Gallus gallus SCAMP3 (Secretory carrier-associated membrane protein) [A0A1D5PCG3]

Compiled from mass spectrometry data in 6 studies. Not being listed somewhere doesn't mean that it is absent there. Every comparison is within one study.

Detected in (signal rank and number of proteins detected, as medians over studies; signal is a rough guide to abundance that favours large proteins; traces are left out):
• midbrain	rank 1000 of 5800 (1 study)
• brain	rank 1800 of 6300 (1 study)
• DT40 cells	rank 2000 of 6100 (1 study)
• chondrogenic micromass culture	rank 2700 of 5900 (1 study)
• liver	rank 2700 of 5300 (1 study)
• bursa of Fabricius (Gallus gallus with Reticuloendotheliosis virus)	rank 3600 of 5600 (1 study)

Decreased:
• chondrogenic micromass cultures from chicken embryonic limb bud chondroprogenitor cells | day 6 vs day 1 of chondrogenic culture | 2.1x (n=3)